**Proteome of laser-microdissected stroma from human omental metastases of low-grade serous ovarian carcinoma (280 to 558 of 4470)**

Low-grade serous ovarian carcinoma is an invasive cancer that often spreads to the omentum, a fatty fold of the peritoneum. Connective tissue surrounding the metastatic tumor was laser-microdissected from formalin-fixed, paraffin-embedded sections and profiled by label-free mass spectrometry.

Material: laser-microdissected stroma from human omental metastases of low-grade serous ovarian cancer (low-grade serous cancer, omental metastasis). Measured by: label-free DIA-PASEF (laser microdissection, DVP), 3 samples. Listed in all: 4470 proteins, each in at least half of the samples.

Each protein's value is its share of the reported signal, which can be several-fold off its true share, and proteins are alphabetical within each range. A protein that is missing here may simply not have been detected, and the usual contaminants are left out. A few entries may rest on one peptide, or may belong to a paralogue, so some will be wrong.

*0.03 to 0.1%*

| symbol | description |
| --- | --- |
| A1BG | Alpha-1B-glycoprotein |
| ACTR1A | Alpha-centractin |
| ADH1B | All-trans-retinol dehydrogenase [NAD(+)] ADH1B |
| ADH5 | Alcohol dehydrogenase class-3 |
| AK1 | Adenylate kinase isoenzyme 1 |
| AKAP17A | A-kinase anchor protein 17A |
| AKR1A1 | Aldo-keto reductase family 1 member A1 |
| AKR1B1 | Aldo-keto reductase family 1 member B1 |
| ALDH1A1 | Aldehyde dehydrogenase 1A1 |
| ALDH2 | Aldehyde dehydrogenase, mitochondrial |
| ALOX5AP | Arachidonate 5-lipoxygenase-activating protein |
| AMBP | Protein AMBP |
| ANXA4 | Annexin A4 |
| ANXA7 | Annexin A7 |
| AP2M1 | AP-2 complex subunit mu |
| AP2S1 | AP-2 complex subunit sigma |
| APCS | Serum amyloid P-component |
| APOB | Apolipoprotein B-100 |
| APOD | Apolipoprotein D |
| APOE | Apolipoprotein E |
| APOH | Beta-2-glycoprotein 1 |
| APRT | Adenine phosphoribosyltransferase |
| ARHGAP1 | Rho GTPase-activating protein 1 |
| ARHGDIA | Rho GDP-dissociation inhibitor 1 |
| ARL6IP5 | PRA1 family protein 3 |
| ARPC2 | Actin-related protein 2/3 complex subunit 2 |
| ARPC5 | Actin-related protein 2/3 complex subunit 5 |
| ASPH | Aspartyl/asparaginyl beta-hydroxylase |
| ASS1 | Argininosuccinate synthase |
| C1QC | Complement C1q subcomponent subunit C |
| C1S | Complement C1s subcomponent |
| C4BPA | C4b-binding protein alpha chain |
| C9 | Complement component C9 |
| CABP7 | Calcium-binding protein 7 |
| CANX | Calnexin |
| CAPN2 | Calpain-2 catalytic subunit |
| CAPNS1 | Calpain small subunit 1 |
| CAPZA2 | F-actin-capping protein subunit alpha-2 |
| CAPZB | F-actin-capping protein subunit beta |
| CASP8 | Caspase-8 |
| CBR1 | Carbonyl reductase [NADPH] 1 |
| CCT5 | T-complex protein 1 subunit epsilon |
| CD99 | CD99 antigen |
| CDK12 | Cyclin-dependent kinase 12 |
| CNDP2 | Cytosolic non-specific dipeptidase |
| CNN3 | Calponin-3 |
| COL10A1 | Collagen alpha-1(X) chain |
| COL18A1 | Collagen alpha-1(XVIII) chain |
| COL4A1 | Collagen alpha-1(IV) chain |
| COL4A2 | Collagen alpha-2(IV) chain |
| COPA | Coatomer subunit alpha |
| COPB2 | Coatomer subunit beta' |
| COPG1 | Coatomer subunit gamma-1 |
| CORO1A | Coronin-1A |
| COTL1 | Coactosin-like protein |
| CS | Citrate synthase, mitochondrial |
| CTHRC1 | Collagen triple helix repeat-containing protein 1 |
| CTNNB1 | Catenin beta-1 |
| CTTN | Src substrate cortactin |
| DDOST | Dolichyl-diphosphooligosaccharide--protein glycosyltransferase 48 kDa subunit |
| DDX17 | Probable ATP-dependent RNA helicase DDX17 |
| DLST | Dihydrolipoyllysine-residue succinyltransferase component of 2-oxoglutarate dehydrogenase complex, mitochondrial |
| DPT | Dermatopontin |
| DYNC1H1 | Cytoplasmic dynein 1 heavy chain 1 |
| EEF1D | Elongation factor 1-delta |
| ESRRB | Steroid hormone receptor ERR2 |
| FABP4 | Fatty acid-binding protein, adipocyte |
| FABP5 | Fatty acid-binding protein 5 |
| FAN1 | Fanconi-associated nuclease 1 |
| FBLN2 | Fibulin-2 |
| FKBP9 | Peptidyl-prolyl cis-trans isomerase FKBP9 |
| FTH1 | Ferritin heavy chain |
| GNA13 | Guanine nucleotide-binding protein subunit alpha-13 |
| GNB2 | Guanine nucleotide-binding protein G(I)/G(S)/G(T) subunit beta-2 |
| GSS | Glutathione synthetase |
| H2AZ2 | Histone H2A.V |
| HDLBP | Vigilin |
| HLA-A | HLA class I histocompatibility antigen, A alpha chain |
| HNRNPA1 | Heterogeneous nuclear ribonucleoprotein A1 |
| HNRNPR | Heterogeneous nuclear ribonucleoprotein R |
| HP1BP3 | Heterochromatin protein 1-binding protein 3 |
| HSPD1 | 60 kDa heat shock protein, mitochondrial |
| IGHV3-15 | Immunoglobulin heavy variable 3-15 |
| IGHV4-61/IGHV4-39/IGHV4-59/… | Immunoglobulin heavy variable 4-61 |
| IMPDH2 | Inosine-5'-monophosphate dehydrogenase 2 |
| ISLR | Immunoglobulin superfamily containing leucine-rich repeat protein |
| ITIH1 | Inter-alpha-trypsin inhibitor heavy chain H1 |
| ITIH2 | Inter-alpha-trypsin inhibitor heavy chain H2 |
| KATNAL2 | Katanin p60 ATPase-containing subunit A-like 2 |
| KCTD12 | BTB/POZ domain-containing protein KCTD12 |
| KNG1 | Kininogen-1 |
| LAMP2 | Lysosome-associated membrane glycoprotein 2 |
| LMAN1 | Protein ERGIC-53 |
| LMAN2 | Vesicular integral-membrane protein VIP36 |
| LMNB1 | Lamin-B1 |
| LRP1 | Prolow-density lipoprotein receptor-related protein 1 |
| LRP8 | Low-density lipoprotein receptor-related protein 8 |
| MACROH2A1 | Core histone macro-H2A.1 |
| MAN1C1 | Mannosyl-oligosaccharide 1,2-alpha-mannosidase IC |
| MAP4 | Microtubule-associated protein 4 |
| MAPK1 | Mitogen-activated protein kinase 1 |
| MDH2 | Malate dehydrogenase, mitochondrial |
| MYADM | Myeloid-associated differentiation marker |
| MYO1C | Unconventional myosin-Ic |
| MYO1D | Unconventional myosin-Id |
| NAGK | N-acetyl-D-glucosamine kinase |
| NONO | Non-POU domain-containing octamer-binding protein |
| NOTCH3 | Neurogenic locus notch homolog protein 3 |
| NUCKS1 | Nuclear ubiquitous casein and cyclin-dependent kinase substrate 1 |
| OLFML1 | Olfactomedin-like protein 1 |
| PAFAH1B1 | Platelet-activating factor acetylhydrolase IB subunit beta |
| PDIA4 | Protein disulfide-isomerase A4 |
| PDLIM7 | PDZ and LIM domain protein 7 |
| PGAM1 | Phosphoglycerate mutase 1 |
| PGM1 | Phosphoglucomutase-1 |
| PHB1 | Prohibitin 1 |
| PHB2 | Prohibitin-2 |
| PRDX3 | Thioredoxin-dependent peroxide reductase, mitochondrial |
| PSMA1 | Proteasome subunit alpha type-1 |
| PSMA4 | Proteasome subunit alpha type-4 |
| PYGB | Glycogen phosphorylase, brain form |
| RAB1A | Ras-related protein Rab-1A |
| RAB35 | Ras-related protein Rab-35 |
| RACK1 | Small ribosomal subunit protein RACK1 |
| RAD23B | UV excision repair protein RAD23 homolog B |
| RAN | GTP-binding nuclear protein Ran |
| RBMX | RNA-binding motif protein, X chromosome |
| RCN3 | Reticulocalbin-3 |
| RPL12 | Large ribosomal subunit protein uL11 |
| RPL23 | Large ribosomal subunit protein uL14 |
| RPL27 | Large ribosomal subunit protein eL27 |
| RPL34 | Large ribosomal subunit protein eL34 |
| RPL4 | Large ribosomal subunit protein uL4 |
| RPL7A | Large ribosomal subunit protein eL8 |
| RPLP0 | Large ribosomal subunit protein uL10 |
| RPS11 | Small ribosomal subunit protein uS17 |
| RPS16 | Small ribosomal subunit protein uS9 |
| RPS18 | Small ribosomal subunit protein uS13 |
| RPS20 | Small ribosomal subunit protein uS10 |
| RPS7 | Small ribosomal subunit protein eS7 |
| S100A11 | Protein S100-A11 |
| SEPTIN11 | Septin-11 |
| SEPTIN2 | Septin-2 |
| SEPTIN7 | Septin-7 |
| SERPINF1 | Pigment epithelium-derived factor |
| SND1 | Staphylococcal nuclease domain-containing protein 1 |
| SNRNP70 | U1 small nuclear ribonucleoprotein 70 kDa |
| SNRPD2 | Small nuclear ribonucleoprotein Sm D2 |
| SNRPGP15/SNRPG | Putative small nuclear ribonucleoprotein G-like protein 15 |
| SOD1 | Superoxide dismutase [Cu-Zn] |
| SPTBN1 | Spectrin beta chain, non-erythrocytic 1 |
| SRI | Sorcin |
| SRSF3 | Serine/arginine-rich splicing factor 3 |
| SRSF6 | Serine/arginine-rich splicing factor 6 |
| STIP1 | Stress-induced-phosphoprotein 1 |
| STT3A | Dolichyl-diphosphooligosaccharide--protein glycosyltransferase subunit STT3A |
| THBS2 | Thrombospondin-2 |
| THY1 | Thy-1 membrane glycoprotein |
| TKT | Transketolase |
| TMED9 | Transmembrane emp24 domain-containing protein 9 |
| TMEM43 | Transmembrane protein 43 |
| TPP1 | Tripeptidyl-peptidase 1 |
| TTR | Transthyretin |
| TUBB4B | Tubulin beta-4B chain |
| TXN | Thioredoxin |
| UBA1 | Ubiquitin-like modifier-activating enzyme 1 |
| VTN | Vitronectin |
| YWHAB | 14-3-3 protein beta/alpha |
| ZYX | Zyxin |

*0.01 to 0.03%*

| gene | description |
| --- | --- |
| ABHD14B | Putative protein-lysine deacylase ABHD14B |
| AK2 | Adenylate kinase 2, mitochondrial |
| AK3 | GTP:AMP phosphotransferase AK3, mitochondrial |
| ALDH9A1 | 4-trimethylaminobutyraldehyde dehydrogenase |
| ANP32A | Acidic leucine-rich nuclear phosphoprotein 32 family member A |
| ANXA11 | Annexin A11 |
| AP2A1 | AP-2 complex subunit alpha-1 |
| APEX1 | DNA repair nuclease/redox regulator APEX1 |
| APOA4 | Apolipoprotein A-IV |
| ARCN1 | Coatomer subunit delta |
| ARPC1B | Actin-related protein 2/3 complex subunit 1B |
| ATP2C1 | Calcium-transporting ATPase type 2C member 1 |
| ATP5F1C | ATP synthase F(1) complex subunit gamma, mitochondrial |
| ATP5PO | ATP synthase peripheral stalk subunit OSCP, mitochondrial |
| BRD10 | Uncharacterized bromodomain-containing protein 10 |
| BSG | Basigin |
| BTBD7 | BTB/POZ domain-containing protein 7 |
| C1QA | Complement C1q subcomponent subunit A |
| C1QB | Complement C1q subcomponent subunit B |
| C1R | Complement C1r subcomponent |
| CAND1 | Cullin-associated NEDD8-dissociated protein 1 |
| CAPG | Macrophage-capping protein |
| CBR3 | Carbonyl reductase [NADPH] 3 |
| CCT3 | T-complex protein 1 subunit gamma |
| CCT4 | T-complex protein 1 subunit delta |
| CCT6A | T-complex protein 1 subunit zeta |
| CCT8 | T-complex protein 1 subunit theta |
| CILP | Cartilage intermediate layer protein 1 |
| CLIC4 | Chloride intracellular channel protein 4 |
| COL8A2 | Collagen alpha-2(VIII) chain |
| CRTAP | Cartilage-associated protein |
| CSRP1 | Cysteine and glycine-rich protein 1 |
| CTNNA1 | Catenin alpha-1 |
| CTSB | Cathepsin B |
| DDAH2 | Putative hydrolase DDAH2 |
| DDX1 | ATP-dependent RNA helicase DDX1 |
| DES | Desmin |
| DHX9 | ATP-dependent RNA helicase A |
| EEF1B2 | Elongation factor 1-beta |
| EHD2 | EH domain-containing protein 2 |
| EIF5A | Eukaryotic translation initiation factor 5A-1 |
| EMD | Emerin |
| ERP44 | Endoplasmic reticulum resident protein 44 |
| FHL3 | Four and a half LIM domains protein 3 |
| FLNB | Filamin-B |
| FMOD | Fibromodulin |
| GLO1 | Lactoylglutathione lyase |
| GOT2 | Aspartate aminotransferase, mitochondrial |
| HK1 | Hexokinase-1 |
| HLA-B | HLA class I histocompatibility antigen, B alpha chain |
| HNRNPA3 | Heterogeneous nuclear ribonucleoprotein A3 |
| HNRNPL | Heterogeneous nuclear ribonucleoprotein L |
| HSD17B10 | 3-hydroxyacyl-CoA dehydrogenase type-2 |
| HYI | Putative hydroxypyruvate isomerase |
| IDH2 | Isocitrate dehydrogenase [NADP], mitochondrial |
| IER5 | Immediate early response gene 5 protein |
| IGLV1-47 | Immunoglobulin lambda variable 1-47 |
| LAMC1 | Laminin subunit gamma-1 |
| LAP3 | Cytosol aminopeptidase |
| LGALS3BP | Galectin-3-binding protein |
| LRRC59 | Leucine-rich repeat-containing protein 59 |
| MATR3 | Matrin-3 |
| MOGS | Mannosyl-oligosaccharide glucosidase |
| MXRA5 | Matrix-remodeling-associated protein 5 |
| MYL9 | Myosin regulatory light polypeptide 9 |
| MYLK | Myosin light chain kinase, smooth muscle |
| MYOF | Myoferlin |
| NOP2 | 28S rRNA (cytosine(4447)-C(5))-methyltransferase |
| NPEPPS | Puromycin-sensitive aminopeptidase |
| ORM2 | Alpha-1-acid glycoprotein 2 |
| PA2G4 | Proliferation-associated protein 2G4 |
| PCBP1 | Poly(rC)-binding protein 1 |
| PCOLCE | Procollagen C-endopeptidase enhancer 1 |
| PCYOX1 | Prenylcysteine oxidase 1 |
| PDLIM3 | PDZ and LIM domain protein 3 |
| PGD | 6-phosphogluconate dehydrogenase, decarboxylating |
| PGLS | 6-phosphogluconolactonase |
| PGM3 | Phosphoacetylglucosamine mutase |
| PGRMC1 | Membrane-associated progesterone receptor component 1 |
| PLS3 | Plastin-3 |
| PRKDC | DNA-dependent protein kinase catalytic subunit |
| PSMA5 | Proteasome subunit alpha type-5 |
| PSMB1 | Proteasome subunit beta type-1 |
| RAB14 | Ras-related protein Rab-14 |
| RALY | RNA-binding protein Raly |
| RPL14 | Large ribosomal subunit protein eL14 |
| RPL3 | Large ribosomal subunit protein uL3 |
| RPL30 | Large ribosomal subunit protein eL30 |
| RPL35A | Large ribosomal subunit protein eL33 |
| RPN2 | Dolichyl-diphosphooligosaccharide--protein glycosyltransferase subunit 2 |
| RPS26 | Small ribosomal subunit protein eS26 |
| RPS3A | Small ribosomal subunit protein eS1 |
| SAA4 | Serum amyloid A-4 protein |
| SEC22B | Vesicle-trafficking protein SEC22b |
| SELENBP1 | Methanethiol oxidase |
| SET | Protein SET |
| SH2D3C | SH2 domain-containing protein 3C |
| SLC25A3 | Solute carrier family 25 member 3 |
| SPTAN1 | Spectrin alpha chain, non-erythrocytic 1 |
| SSBP1 | Single-stranded DNA-binding protein, mitochondrial |
| TAF15 | TATA-binding protein-associated factor 2N |
| TCP1 | T-complex protein 1 subunit alpha |
| TFG | Protein TFG |
| TRAP1 | Heat shock protein 75 kDa, mitochondrial |
| TRIM28 | Transcription intermediary factor 1-beta |
| TYMP | Thymidine phosphorylase |
| UGP2 | UTP--glucose-1-phosphate uridylyltransferase |
| VDAC2 | Non-selective voltage-gated ion channel VDAC2 |
| XRCC6 | X-ray repair cross-complementing protein 6 |
| YWHAH | 14-3-3 protein eta |